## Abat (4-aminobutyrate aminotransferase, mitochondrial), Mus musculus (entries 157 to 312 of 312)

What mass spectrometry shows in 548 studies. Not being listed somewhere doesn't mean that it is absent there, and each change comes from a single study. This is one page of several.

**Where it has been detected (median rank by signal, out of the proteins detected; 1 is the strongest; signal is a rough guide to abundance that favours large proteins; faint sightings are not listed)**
posterior presomitic mesoderm | no. 4700 of 7400 (1 study)
somites | no. 5200 of 7800 (1 study)
anterior presomitic mesoderm | no. 5200 of 7500 (1 study)

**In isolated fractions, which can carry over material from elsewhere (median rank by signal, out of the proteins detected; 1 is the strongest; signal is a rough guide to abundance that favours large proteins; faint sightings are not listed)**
brain, mitochondria | no. 28 of 2400 (3 studies, 24 to 34)
striatum, synaptic mitochondria | no. 26 of 1000 (1 study)
liver, extracellular matrix | no. 44 of 2800 (1 study)
synaptosomes | no. 62 of 2300 (2 studies, 49 to 74)
brain, synaptoneurosomes | no. 95 of 4300 (1 study)
inferior colliculus, synaptosome-enriched P2 fraction | no. 120 of 4700 (1 study)
kidney tubular epithelial cells, mitochondria | no. 64 of 1400 (1 study)
cerebral cortex, synaptosomes | no. 140 of 6400 (2 studies, 89 to 190)
hippocampus, FACS-sorted mossy fiber synaptosomes | no. 87 of 2400 (1 study)
brain, synaptic vesicles | no. 100 of 3100 (1 study)
cerebral cortex, synaptoneurosomes | no. 140 of 5500 (2 studies, 83 to 190)
striatum, synaptosomes | no. 170 of 7800 (1 study)
liver, cytoplasm | no. 160 of 6600 (1 study)
brain, membranes | no. 130 of 3700 (4 studies, 17 to 150)
kidney, extracted fraction | no. 100 of 2300 (1 study)
hippocampus, cytosol | no. 220 of 7800 (1 study)
liver, mitochondria | no. 100 of 1500 (8 studies, middle half 78 to 160)
liver, extracellular vesicles | no. 100 of 1400 (1 study)
hippocampus, P2 membrane fraction | no. 150 of 2900 (1 study)
cerebral cortex, synaptic membranes | no. 96 of 1100 (1 study)
striatum, crude synaptosomes | no. 84 of 830 (1 study)
kidney, mitochondria | no. 110 of 1100 (2 studies, 72 to 140)
striatum, synaptic membranes | no. 160 of 2700 (2 studies, 82 to 250)
hippocampus, autophagic vesicles | no. 150 of 1800 (1 study)
spinal cord, insoluble fraction | no. 220 of 3800 (1 study)
forebrain, integral membranes | no. 160 of 1900 (1 study)
retina, membranes | no. 250 of 4200 (1 study)
hippocampus, synaptosomes | no. 240 of 3900 (6 studies, 69 to 370)
prefrontal cortex, synaptic membranes | no. 230 of 3100 (1 study)
cerebellum, synaptic membranes | no. 240 of 3000 (1 study)
cerebral cortex, cytosol | no. 390 of 8200 (1 study)
brain, myelin | no. 100 of 490 (2 studies, 59 to 150)
brain and spinal cord, myelin | no. 320 of 4400 (1 study)
striatum synaptosomes, synaptosomes | no. 250 of 2500 (1 study)
primary hepatocytes, insoluble fraction | no. 230 of 2200 (1 study)
brain, synaptosomes | no. 220 of 1800 (1 study)
brain, extracellular vesicles | no. 240 of 2100 (3 studies, 170 to 1100)
cortical neurons, axons | no. 180 of 1100 (1 study)
cortical neuron soma, soma | no. 410 of 5800 (1 study)
brain microvessels, microvascular fragments | no. 620 of 9100 (1 study)
cerebellar neurons, axons | no. 230 of 1100 (1 study)
hippocampus, synaptic membranes | no. 380 of 2900 (1 study)
primary hepatocytes, culture medium | no. 390 of 2900 (1 study)
heart, mitochondria | no. 420 of 3000 (1 study)
cortical neuron neurites, neurites | no. 540 of 4500 (1 study)
hippocampus, soluble fraction | no. 320 of 1500 (1 study)
kidney, nuclear extract | no. 770 of 7200 (1 study)
liver, membranes | no. 590 of 3500 (1 study)
liver, nuclear extract | no. 850 of 6500 (1 study)
brain, nucleus | no. 670 of 3100 (1 study)
frontal cortex, synaptosomes | no. 860 of 3100 (1 study)
retina outer nuclear layer, outer nuclear layer | no. 900 of 3200 (1 study)
heart left ventricle, soluble fraction | no. 1100 of 3800 (1 study)
heart, membranes | no. 1400 of 4900 (1 study)

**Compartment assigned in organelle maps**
mitochondrion | cortical neurons, liver

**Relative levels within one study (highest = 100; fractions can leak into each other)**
liver mitochondria 100, kidney mitochondria 51, heart mitochondria 1, brown adipose tissue mitochondria 1
right atrium 100, left atrium 87, right ventricle 13, left ventricle 12
mesangial cells 100, podocytes 62, glomerular endothelial cells 4
brain 100, liver 61, kidney 53
kidney 100, spleen 1, lung 1
microglia 100, cultured microglia 18
brain 100, kidney 46, liver 22, heart 16, down to lung 2
dorsal spinal cord 100, sciatic nerve 16, dorsal root ganglion 10, paw skin 2
tectum 100, striatum 88, cerebellum 81, septum 77, down to hippocampus 46

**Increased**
mTOR inhibitor (2 days) vs normal E4.5, in single pre-implantation mouse embryos: 1.8× (n=5)
mTOR inhibitor (5 days) vs normal E4.5, in single pre-implantation mouse embryos: 1.7× (n=4)
Lamp2a knockout vs wild type, in cortex and hippocampus of mouse brain: 1.7× (n=3)
4 weeks vs 1 week of age, in brain of C57BL/6J mice: 3.7× (n=9)
pexidartinib (PLX3397) microglia depletion vs untreated control, in cerebrospinal fluid of 3-month-old C57BL/6J mice: 1.8× (n=9)
AAV wild-type Rbm20 vs PBS, in wild-type mice, in hearts of mice: 1.4× (n=4)
Rbm20 P635L knock-in vs wild type, in NP-40 soluble fraction of left ventricles of 14-17 week old mice: 1.5× (n=6)
Rbm20 R636Q knock-in vs wild type, in NP-40 soluble fraction of left ventricles of 14-17 week old mice: 1.3× (n=6)
high-fat diet-induced obesity vs chow-fed control, in inguinal white adipose tissue of adult male C57BL/6J mice: 1.6× (n=5)
differentiated enterocyte-like state (Wnt inhibition with IWP-2) vs crypt-like state (Wnt stimulation with CHIR99021), in mini-gut organoids grown from mouse Lgr5+ intestinal stem cells in Matrigel: 29× (n=3)
differentiated (Wnt inhibition, IWP-2) vs crypt-like (Wnt stimulation, CHIR99021), in mini-gut organoids grown in Matrigel from mouse Lgr5+ intestinal stem cells: 29× (n=3)
Foxn1 overexpression vs GFP control, both in normoxia, in cultured mouse keratinocytes co-cultured with dermal fibroblasts: 19×
Foxn1 overexpression vs GFP control, both in hypoxia, in cultured mouse keratinocytes co-cultured with dermal fibroblasts: 11×
4 weeks vs 1 week of age, in kidney of C57BL/6J mice: 4.6× (n=10)
old (20 months) vs young (3 months), in left atrium of male C57BL/6J mice: 1.7× (n=5)
polypharmacy vs control, old females, in left ventricle of old female C57BL/6JArc mice: 1.7× (n=5)
old (20 months) vs young (3 months), in left ventricle of male C57BL/6J mice: 3.2× (n=5)
IMT vs vehicle, both on a high-fat diet, in liver tissue of adult male C57BL/6N mice on a high-fat diet: 1.6× (n=3)
4 weeks vs 1 week of age, in liver of C57BL/6J mice: 2.9× (n=10)
p62 T352A knock-in vs p62 wild type, both with hepatocyte Atg7 knockout, in cytoplasmic fraction of livers from 3-month-old C57BL/6 mice: 2×
long-acting glucagon analogue vs vehicle, chow diet, in liver of mice: 1.6× (n=4)
Ndufs4 knockout vs non-targeting control, in allograft tumors of mouse melanoma cells grown in C57BL/6 mice: 1.6× (n=4)
E15.5 vs E14, in neocortex lysate of CD-1 mice: 3.1× (n=3)
24 h 2D culture of primary hepatocytes vs whole liver, in primary hepatocytes isolated from liver of adult male C57BL/6NTac mice and 2D-cultured vs liver of adult male C57BL/6NTac mice: 3.8× (n=8)
Mfn2 knockout vs control, at 8 weeks, in YFP-high sorted Purkinje neurons of mice: 1.6× (n=3)
voluntary wheel running vs sedentary, female mice at ZT16, in quadriceps muscle of young mice: 2.3× (n=3)
old (20 months) vs young (3 months), in right atrium of male C57BL/6J mice: 1.8× (n=5)
old (20 months) vs young (3 months), in right ventricle of male C57BL/6J mice: 2.3× (n=5)
early diplotene vs late pachytene spermatocytes, in sorted male germ cells from mouse testis: quantified only in Early diplotene (n=3)
4 weeks vs 1 week of age, in spleen of C57BL/6J mice: 2.4× (n=10)
NHWD870 (4 mg/kg, 3 weeks) vs untreated, in testis of six-week-old male C57 mice: 1.3× (n=3)
old (20 months) vs young (3 months), in ventricular septum of male C57BL/6J mice: 3.3× (n=5)

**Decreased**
DSS-induced colitis vs healthy control, in colon of adult C57BL/6 mice: 1.7× (n=2)
Citrobacter rodentium infection (14 days) vs uninfected, in Dhps floxed mice, in isolated colonic epithelial cells of mice: 2.1× (n=4)
epithelial Dhps deletion vs floxed control, both infected with Citrobacter rodentium, in isolated colonic epithelial cells of mice: 2.5× (n=3)
wild-type C. rodentium-attached cells (6 dpi) vs uninfected, in EpCAM+ colonic epithelial cells sorted from distal colon of C57BL/6 mice: 3.8× (n=3)
CRM12 C. rodentium-attached cells (6 dpi) vs uninfected, in EpCAM+ colonic epithelial cells sorted from distal colon of C57BL/6 mice: 2.7× (n=3)
Hpb infection (day 14) vs naive, in mast cell ST2 cKO mice, in duodenum of adult MCPT5Cre x ST2f/f mast cell ST2 conditional knockout mice: 1.9× (n=4)
day 3 vs day 0 of reprogramming, CYLD-deficient, in mouse embryonic fibroblasts and early iPSC colonies during reprogramming with Yamanaka factors: 1.9× (n=3)
8 weeks high-fat diet vs 8 weeks regular chow, in epididymal visceral white adipose tissue of mice: 3.3× (n=5)
4 weeks high-fat diet then 4 weeks chow vs 8 weeks regular chow, in epididymal visceral white adipose tissue of mice: 7.8× (n=5)
Ssbp1 knockout vs control, in ultrapure mitochondria isolated from hearts of 11-week-old mice: 2.1× (n=5)
Ssbp1 knockout vs control, in ultrapure mitochondria isolated from hearts of 17-week-old mice: 2.9× (n=5)
heterozygous Chchd10 mutant knock-in vs wild type, in heart tissue of mice: 1.3× (n=4)
Lrpprc knockout vs control, in Percoll-purified mitochondria from hearts of mice: quantified only in Lrpprc control (n=3)
wild-type Citrobacter rodentium infection vs uninfected, in intestinal epithelial cells isolated from the colon of mice: 3.1× (n=2)
unilateral ureteral obstruction vs sham operation, in kidney of adult mice: 26× (n=5)
liver-specific Uox knockout vs control, in kidney of mice with hepatocyte-specific Uox deletion and control mice: 2× (n=6)
high-fat diet and L-NAME vs standard chow diet, in left ventricle of adult mice: 2.9× (n=5)
high-fat diet, L-NAME and chronic hypoxia vs standard chow diet, in left ventricle of adult mice: 3.4× (n=5)
DEN-induced tumor vs saline-treated liver, in mitochondria isolated from liver of adult C3H/HeJ mice: 1.6× (n=8)
DEN-induced tumor vs nontumor tissue of DEN-treated mice, in mitochondria isolated from liver of adult C3H/HeJ mice: 2.5× (n=9)
Apc/Smad4 intestinal cancer cachexia vs wild-type littermates, females, in liver of C57BL/6N-background mice: 1.7× (n=2)
Apc/Smad4 intestinal cancer cachexia vs wild-type littermates, males, in liver of C57BL/6N-background mice: 2.1× (n=2)
SEKI melanoma xenograft cachexia vs tumour-free controls, females, in liver of BALB/c nude mice: 1.4× (n=2)
MC38 liver metastases vs intact liver, in decellularized and ECM-enriched liver of C57BL/6 mice: 4.9× (n=4)
CCl4 vs olive oil control, in liver of male C57BL/6 mice: 1.5× (n=3)
NRF1 knockout vs control, in liver of adult C57BL/6 mice: 1.7× (n=12)
advanced NASH (fibrotic) vs normal, in liver of mice: 1.7× (n=8)
polypharmacy vs untreated control, in liver of aged male C57BL/6J mice: 1.6× (n=8)
hepatocyte-specific Atg7 knockout vs control, in cytoplasmic fraction of livers from 3-month-old C57BL/6 mice: 2.1×
hepatocyte Atg7 knockout with p62 S351A vs control, in cytoplasmic fraction of livers from 3-month-old C57BL/6 mice: 1.7×
IgE and IL-33 vs untreated, in cultured primary mouse mast cells: 1.5× (n=4)
Pkp2 conditional knockout vs control, in right ventricle of mice: 1.4× (n=5)
high-fat diet, L-NAME and chronic hypoxia vs standard chow diet, in right ventricle of adult mice: 2.8× (n=4)

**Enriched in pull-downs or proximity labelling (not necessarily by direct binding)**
BIN1 isoform 1-TurboID vs cytosolic TurboID proximity labeling, in streptavidin pull-downs of TurboID-biotinylated proteins from hippocampus-cortex of adult C57BL/6J mice expressing TurboID in neurons after 5 days of biotin in drinking water: 2.1× (n=9)

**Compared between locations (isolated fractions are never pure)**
pericentric heterochromatin vs whole nuclei, brain, in Mus musculus brain: quantified only in brain nuclei (n=3)
brain capillary fraction vs whole brain lysate, in Mus musculus: 2.8× lower (n=4)
GFP-positive interneurons vs GFP-negative cells, both from sham mice, in Mus musculus: 2.3× lower (n=6)
GFP-positive interneurons vs GFP-negative cells, both sham, in Mus musculus: 2.6× lower (n=6)
cTECs vs mTECs, in Mus musculus: 1.8× higher (n=3)
distal vs proximal colon epithelium, in Mus musculus: 3× higher (n=4)
dorsal spinal cord vs dorsal root ganglia, in Mus musculus: 10× higher (n=6)
kidney vs liver, in Mus musculus mitochondria: 1.9× lower (n=5)
kidney vs brain, in Mus musculus: 1.9× lower (n=2)
kidney vs brain, in Mus musculus: 1.5× lower (n=2)
left atrium vs left ventricle, in heart tissue of mice: 7.1× higher (n=3)
Lgr5-high cells vs Lgr5-low cells, in Mus musculus: 2× lower (n=12)
liver vs heart, in Mus musculus mitochondria: 88× higher (n=5)
liver vs brain, in Mus musculus: 1.6× lower (n=2)
pericentric heterochromatin vs whole nuclei, liver, in Mus musculus liver: quantified only in liver nuclei (n=3)
lung vs kidney, in Mus musculus: 22000× lower (n=3)
lung vs liver, ZT7, in Mus musculus nuclear extract: 11× lower (n=3)
lung vs liver, ZT10, in Mus musculus nuclear extract: 38× lower (n=3)
mesangial cells vs endothelial cells, in Mus musculus: 21× higher (n=5)
podocytes vs endothelial cells, in Mus musculus: 14× higher (n=5)
outer nuclear layer vs photoreceptor segments, in control mice, in Mus musculus: 15× higher (n=6)
right atrium vs right ventricle, in heart tissue of mice: 7.5× higher (n=3)
epithelial cell-enriched fraction vs whole jejunum tissue, in Mus musculus: 1.6× higher (n=9)